Barstar (barnase inhibitor) domain-containing protein (BP1066) in Bordetella pertussis [Q7VZ67]

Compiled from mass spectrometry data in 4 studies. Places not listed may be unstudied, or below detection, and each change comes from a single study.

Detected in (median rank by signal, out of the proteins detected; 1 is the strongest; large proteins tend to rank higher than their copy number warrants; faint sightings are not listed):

- cultured cells: rank 840 of 1500 (4 studies, 630 to 1200)

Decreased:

- Bordetella pertussis Tohama I cultured in Steiner-Scholte medium | iron-depleted vs iron-replete medium, wild type | quantified only in WT iron-replete (n=4)
- Bordetella pertussis Tohama I cultured in Steiner-Scholte medium | iron-depleted vs iron-replete medium, hfq mutant | quantified only in hfq mutant iron-replete (n=4)